TL29, Thylakoid lumenal 29 kDa protein, chloroplastic in Arabidopsis thaliana

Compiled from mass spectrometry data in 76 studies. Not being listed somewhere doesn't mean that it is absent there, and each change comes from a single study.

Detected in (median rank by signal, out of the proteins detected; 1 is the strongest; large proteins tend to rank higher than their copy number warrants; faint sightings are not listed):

  whole plant; no. 200 of 4600 (5 studies, 170 to 1400)
  shoot; no. 200 of 4100 (6 studies, 48 to 540)
  leaf; no. 160 of 2100 (17 studies, middle half 130 to 260)
  rosette; no. 180 of 2500 (5 studies, 94 to 870)
  seedling (Arabidopsis thaliana with Actinacidiphila cocklensis); no. 180 of 2400 (1 study)
  seedling (Arabidopsis thaliana with Actinacidiphila bryophytorum); no. 190 of 2400 (1 study)
  seedling; no. 270 of 3800 (21 studies, middle half 200 to 480)
  leaf epidermis; no. 300 of 3700 (1 study)
  leaf epidermis (Arabidopsis thaliana with Fusarium graminearum); no. 300 of 3600 (1 study)
  dry seed; no. 340 of 2800 (1 study)
  seed; no. 430 of 1400 (3 studies, 290 to 540)
  leaf trichomes; no. 620 of 940 (1 study)
  phyllosphere (Methylobacterium extorquens with Arabidopsis thaliana); no. 1400 of 2200 (1 study)
  root; no. 2500 of 6600 (3 studies, 1100 to 4400)

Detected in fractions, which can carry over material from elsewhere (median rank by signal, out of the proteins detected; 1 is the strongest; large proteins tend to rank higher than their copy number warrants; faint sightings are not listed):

  leaf, chloroplasts; no. 47 of 1400 (1 study)
  shoot, thylakoids; no. 79 of 2600 (1 study)
  leaf, soluble fraction; no. 86 of 2000 (2 studies, 78 to 94)
  leaf, thylakoid BN-PAGE band 2; no. 42 of 440 (1 study)
  leaf, thylakoid BN-PAGE band 3; no. 40 of 380 (1 study)
  chloroplasts; no. 92 of 2000 (2 studies, 76 to 110)
  leaf, thylakoid membranes; no. 69 of 1100 (3 studies, 62 to 75)
  thylakoid, grana; no. 33 of 240 (1 study)
  leaf, thylakoid BN-PAGE band 1; no. 51 of 460 (1 study)
  leaf, ammonium sulfate fraction; no. 88 of 1300 (1 study)
  thylakoid, stroma lamellae; no. 60 of 410 (1 study)
  seed, monosomes; no. 440 of 6300 (1 study)
  leaf, membranes; no. 480 of 2000 (2 studies, 340 to 620)
  cotyledon, soluble fraction; no. 460 of 1800 (1 study)
  seed, polysomes; no. 810 of 5300 (1 study)
  leaf apoplast, apoplastic fluid; no. 500 of 1800 (1 study)
  leaf apoplast, apoplastic fluid (Arabidopsis thaliana with Albugo laibachii); no. 540 of 2000 (1 study)

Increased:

  72 h vs 48 h after imbibition, in seeds of Arabidopsis thaliana Col-0: 2.8x (n=3)
  Cvi-0 vs Col-0, imbibed seeds, monosomal fraction, in seeds of Arabidopsis thaliana accession Cvi-0 vs seeds of Arabidopsis thaliana accession Col-0: 3.2x (n=3)
  Cvi-0 vs Col-0, imbibed seeds, polysomal fraction, in seeds of Arabidopsis thaliana accession Cvi-0 vs seeds of Arabidopsis thaliana accession Col-0: 3.4x (n=3)
  24 h white light vs 0 h (etiolated), in whole seedlings of Arabidopsis thaliana Col-0 grown 3 days in the dark: 3.4x (n=3)
  48 h white light vs 0 h (etiolated), in whole seedlings of Arabidopsis thaliana Col-0 grown 3 days in the dark: 5.2x (n=3)
  72 h white light vs 0 h (etiolated), in whole seedlings of Arabidopsis thaliana Col-0 grown 3 days in the dark: 6.5x (n=3)
  96 h white light vs 0 h (etiolated), in whole seedlings of Arabidopsis thaliana Col-0 grown 3 days in the dark: 7.1x (n=3)
  light-grown vs dark-grown, in Arabidopsis thaliana cell suspension cultures: quantified only in light (n=4)

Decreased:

  combined high light and chilling stress (72 h) vs control conditions, in Col-0, in rosette leaves of Arabidopsis thaliana Col-0 plants: 1.6x (n=3)
  imbibed (48 h) vs after-ripened seeds, monosomal fraction, in seeds of Arabidopsis thaliana accession Col-0: 4.2x (n=3)
  gun1-101 clpc1 double mutant (20 days) vs wild type (11 days), in seedlings of Arabidopsis thaliana Col-0: 3.3x (n=3)
  bpg2 mutant with heterozygous uS10c deletion vs wild type, in 3-day-old Arabidopsis thaliana seedlings: 2.3x (n=3)
  150 mM NaCl for 2 days vs untreated, in Col-0, in seedlings of Arabidopsis thaliana Col-0: 1.6x (n=3)
  rof1 rof2 double mutant vs wild type, both at 22 °C, in rof1 rof2 double mutant Arabidopsis thaliana seedlings vs wild-type Arabidopsis thaliana seedlings: 2.2x (n=3)
  lincomycin vs untreated, in Col-0, in 6-day-old Arabidopsis thaliana Col-0 seedlings: 190x (n=3)
  lincomycin vs untreated, in gun1-102 mutant, in 6-day-old Arabidopsis thaliana gun1-102 mutant seedlings: 29x (n=3)
  var1-1 mutant vs wild type, under cold stress at 12 °C, in whole Arabidopsis thaliana plants: 17x (n=3)
  proUBQ10::sfGFP-MfnG (OMY-producing) vs wild type, in shoots of 14-day-old Arabidopsis thaliana seedlings grown on MS Gelzan plates: 1.7x (n=3)
  nitrogen starvation vs control with nitrogen, in Arabidopsis thaliana Col-0 plants: 1.9x (n=4)
  nitrogen starvation vs control with nitrogen, in atg5 knockout, in Arabidopsis thaliana plants: 1.6x (n=4)

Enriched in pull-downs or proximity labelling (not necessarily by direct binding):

  K48-linked tetraubiquitin pull-down vs monoubiquitin, in pull-downs from leaves of four-week-old Arabidopsis thaliana plants 24 h after spraying with 0.5 mM salicylic acid: quantified only in K48 chains (n=3)
  5PCP-InsP5 bead pull-down vs control beads, in shoots of 3-week-old Arabidopsis thaliana seedlings: 3.5x (n=2)

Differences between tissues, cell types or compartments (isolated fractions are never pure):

  purified trichomes vs trichome-depleted leaf, in Arabidopsis thaliana: 18x lower (n=4)